**Cstf2 Cleavage stimulation factor subunit 2, Mus musculus (entries 1 to 153 of 306)**

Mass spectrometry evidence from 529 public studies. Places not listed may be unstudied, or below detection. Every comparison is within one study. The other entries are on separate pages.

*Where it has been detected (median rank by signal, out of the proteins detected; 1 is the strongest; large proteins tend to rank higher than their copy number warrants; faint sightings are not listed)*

mini-oocytes — no. 440 of 6000 (1 study)
type II pneumocytes — no. 330 of 1600 (1 study)
activated B cells — no. 750 of 7800 (2 studies, 510 to 1000)
neocortex — no. 650 of 5100 (1 study)
spermatocytes — no. 810 of 7000 (1 study)
preMegE bone marrow progenitors — no. 650 of 4200 (1 study)
embryonic cerebral cortex — no. 800 of 6200 (2 studies, 630 to 960)
BMA3.1A7 cells — no. 760 of 5500 (1 study)
mIMCD-3 cells — no. 730 of 5100 (2 studies, 540 to 910)
preCFU-E bone marrow progenitors — no. 690 of 4400 (1 study)
hematopoietic stem cells — no. 760 of 5100 (2 studies, 630 to 900)
pancreatic cancer cells — no. 900 of 7100 (1 study)
spleen T cells — no. 620 of 3300 (1 study)
lymph node T cells — no. 910 of 7000 (1 study)
Renca cells — no. 340 of 920 (1 study)
cardiac outflow tract — no. 930 of 6200 (1 study)
hepatoma cells — no. 1100 of 8600 (1 study)
retinal progenitor cells — no. 820 of 4700 (1 study)
spleen B cells — no. 920 of 5900 (2 studies, 640 to 1200)
CD8+ T cells — no. 980 of 6500 (15 studies, middle half 810 to 1300)
bone marrow pro/pre-B cells — no. 800 of 4200 (1 study)
Hoxb8 progenitor cells — no. 860 of 4800 (1 study)
marginal zone B cells — no. 880 of 4900 (1 study)
CD4+ T cells — no. 1000 of 6600 (8 studies, middle half 910 to 1400)
splenic marginal zone B cells — no. 880 of 4900 (1 study)
Pfa1 cells — no. 800 of 4100 (1 study)
Ba/F3 cells — no. 880 of 4900 (3 studies, 730 to 1300)
astrocytes — no. 1100 of 6800 (2 studies, 760 to 1300)
T cells — no. 940 of 5100 (4 studies, 620 to 1100)
glomerulus — no. 1100 of 7400 (2 studies, 1100 to 1200)
neuroblastoma tumor — no. 1200 of 8200 (2 studies, 870 to 1600)
kidney medullary cells — no. 880 of 4200 (1 study)
pancreatic epithelial cells — no. 1000 of 5400 (1 study)
neural stem cells — no. 920 of 4000 (3 studies, 580 to 940)
renal proximal tubule cells — no. 660 of 2000 (1 study)
ovary — no. 1200 of 6900 (2 studies, 890 to 1500)
MutuDC cells — no. 1200 of 6400 (1 study)
cecal submucosal edema — no. 680 of 2100 (1 study)
B cells — no. 1200 of 6000 (3 studies, 1100 to 1400)
pluripotent stem cells — no. 1300 of 7000 (1 study)
immortalized bone marrow-derived macrophages — no. 1000 of 4400 (5 studies, 690 to 1300)
leukemia stem cells — no. 1200 of 6100 (2 studies, 860 to 1600)
cytotoxic T cells — no. 1300 of 6600 (5 studies, 1100 to 1600)
blastocyst — no. 1100 of 4400 (3 studies, 610 to 1300)
cultured hippocampal neurons — no. 1100 of 4400 (1 study)
pre-B cells — no. 870 of 3000 (2 studies, 770 to 970)
peritoneal exudate cells — no. 1100 of 4700 (1 study)
colon (Mus musculus with Citrobacter rodentium) — no. 1100 of 4700 (1 study)
Th17 cells — no. 1100 of 4600 (2 studies)
mast cells — no. 1300 of 6600 (1 study)
microglia — no. 1300 of 6000 (7 studies, 700 to 2000)
BV-2 cells — no. 1300 of 6000 (5 studies, 1000 to 3000)
spinal cord neural stem cells — no. 1200 of 5400 (1 study)
MIN6 cells — no. 1500 of 8300 (1 study)
intestinal crypts — no. 1000 of 3800 (2 studies, 610 to 1400)
full-grown oocytes — no. 1000 of 3800 (2 studies, 670 to 1400)
head — no. 1300 of 5800 (1 study)
thymus — no. 1500 of 7800 (3 studies, 1100 to 1700)
RAW264.7 cells — no. 1200 of 5100 (4 studies, 710 to 2600)
activated splenocytes — no. 1200 of 5000 (1 study)
intestinal epithelial cells — no. 1500 of 7300 (1 study)
primary myoblasts — no. 1200 of 5000 (2 studies)
pancreatic beta cells — no. 920 of 2700 (2 studies, 370 to 1500)
spermatogonia — no. 1400 of 5900 (2 studies, 1200 to 1600)
Th2 cells — no. 1500 of 7200 (2 studies, 1400 to 1600)
small cell lung cancer cells — no. 1400 of 5700 (1 study)
LSK hematopoietic stem and progenitor cells — no. 700 of 1500 (1 study)
embryonic stem cells — no. 1300 of 4900 (26 studies, middle half 820 to 1500)
granulosa cells — no. 1000 of 3200 (1 study)
gastruloids — no. 1300 of 5000 (1 study)
spleen — no. 1600 of 7000 (10 studies, middle half 1300 to 2500)
AML cells — no. 1400 of 5600 (1 study)
oocytes — no. 1200 of 3700 (3 studies, 410 to 2300)
natural killer cells — no. 1300 of 4600 (2 studies, 1200 to 1400)
bEnd.3 cells — no. 1400 of 5300 (2 studies, 1300 to 1500)
RIL-175 cells — no. 840 of 1900 (1 study)
embryo — no. 1400 of 5400 (2 studies, 1400 to 1500)
γδT17 cells — no. 1500 of 6100 (1 study)
E0771 cells — no. 1500 of 6000 (1 study)
GT1-7 cells — no. 1200 of 3700 (1 study)
lung tumor — no. 1400 of 5000 (2 studies, 1300 to 1500)
dentate gyrus granule cell layer — no. 1200 of 3700 (1 study)
orthotopic ovarian tumor — no. 610 of 930 (1 study)
lens fiber cells — no. 970 of 2300 (1 study)
cortical neurons — no. 1500 of 5800 (6 studies, 1100 to 2500)
morula — no. 1300 of 4300 (2 studies, 1100 to 1600)
LM3 cells — no. 1500 of 5800 (1 study)
induced regulatory T cells — no. 1300 of 3800 (1 study)
hepatocytes — no. 1700 of 6600 (3 studies, 510 to 2700)
Neuro-2a cells — no. 1700 of 6900 (3 studies, 820 to 4100)
fetal liver HSPCs — no. 1300 of 3800 (1 study)
AML12 cells — no. 1300 of 4100 (3 studies, 1300 to 1700)
bone marrow — no. 1600 of 6200 (3 studies, 1100 to 3000)
hematopoietic progenitor cells — no. 1700 of 6600 (1 study)
C2C12 cells — no. 1600 of 6100 (2 studies, 1200 to 2000)
lung adenocarcinoma cells — no. 1500 of 5500 (1 study)
NIH-3T3 cells — no. 1500 of 5300 (6 studies, 930 to 2300)
Paneth cells (Mus musculus with Salmonella enterica) — no. 1400 of 4600 (1 study)
ML-1 cells — no. 1800 of 7000 (1 study)
tail tendon — no. 1000 of 2300 (1 study)
splenic CD4+ T cells — no. 880 of 1700 (1 study)
intestine — no. 1900 of 7600 (3 studies, 1300 to 1900)
peritoneal mast cells — no. 1500 of 4700 (1 study)
large intestine — no. 1900 of 7300 (1 study)
neural progenitor cells — no. 1100 of 2400 (3 studies, 630 to 1200)
glomeruli — no. 2200 of 9700 (1 study)
distal colon — no. 1700 of 6000 (1 study)
Paneth cells — no. 1500 of 4600 (1 study)
testis — no. 1800 of 6600 (6 studies, 1300 to 3100)
mammary tumor cells — no. 1200 of 2800 (2 studies, 820 to 1600)
embryonic fibroblasts — no. 1600 of 4800 (24 studies, middle half 1200 to 1800)
posterior presomitic mesoderm — no. 1900 of 7400 (1 study)
pancreatic islets — no. 1900 of 7200 (4 studies, 1600 to 5800)
colon crypt stem cells — no. 910 of 1600 (1 study)
anterior presomitic mesoderm — no. 2000 of 7500 (1 study)
skin fibroblasts — no. 1700 of 5400 (1 study)
olfactory bulb — no. 1700 of 5200 (2 studies, 1500 to 1800)
bone marrow monocytes — no. 1500 of 4100 (1 study)
fibroblasts — no. 1800 of 6400 (2 studies, 760 to 2900)
alveolar type 2 cells — no. 1400 of 3700 (1 study)
proximal colon — no. 1800 of 5900 (1 study)
macrophages — no. 1700 of 5500 (2 studies, 1600 to 1800)
inhibitory forebrain neurons — no. 1400 of 3800 (1 study)
colon — no. 2100 of 8200 (4 studies, 1800 to 2900)
C2C12 myotubes — no. 1700 of 5400 (2 studies, 1700 to 1800)
blood progenitor cells — no. 2100 of 8300 (1 study)
Y1 cells — no. 1400 of 3400 (1 study)
iKras PDAC cells — no. 1700 of 5100 (1 study)
neural retina — no. 1900 of 6200 (2 studies, 1600 to 2100)
immortalized macrophages — no. 1400 of 3400 (2 studies, 1300 to 1600)
Pfa1 embryonic fibroblasts — no. 1100 of 1900 (1 study)
naive CD4+ T cells — no. 1400 of 3500 (4 studies, 700 to 2100)
osteoclasts — no. 1400 of 3400 (1 study)
somites — no. 2100 of 7500 (1 study)
calvarial osteoblasts — no. 1700 of 4800 (1 study)
intestinal organoids — no. 1700 of 4600 (3 studies, 1100 to 1900)
muscle stem cells — no. 1900 of 5900 (2 studies, 1500 to 2300)
ileum — no. 2000 of 6100 (1 study)
B16-F10 cells — no. 2200 of 7400 (1 study)
J774A.1 cells — no. 2000 of 5900 (1 study)
cerebellum — no. 1900 of 5700 (8 studies, middle half 1600 to 2400)
colon absorptive progenitor cells — no. 1000 of 1600 (1 study)
NCU10K cells — no. 1500 of 3600 (1 study)
KP-1 cells — no. 1500 of 3600 (1 study)
lineage-negative bone marrow cells — no. 1600 of 4000 (1 study)
liver sinusoidal endothelial cells — no. 2100 of 6500 (1 study)
colon epithelium (Mus musculus with Citrobacter rodentium) — no. 2000 of 6300 (1 study)
cochlea — no. 1000 of 1500 (1 study)
round spermatids — no. 2000 of 6100 (2 studies, 1900 to 2200)
lung fibroblasts — no. 2200 of 7100 (1 study)
bone marrow-derived macrophages — no. 2100 of 6100 (9 studies, middle half 1700 to 2400)
MII oocytes — no. 1900 of 5200 (2 studies, 1200 to 2600)
Hoxb8-derived neutrophils — no. 1700 of 3900 (1 study)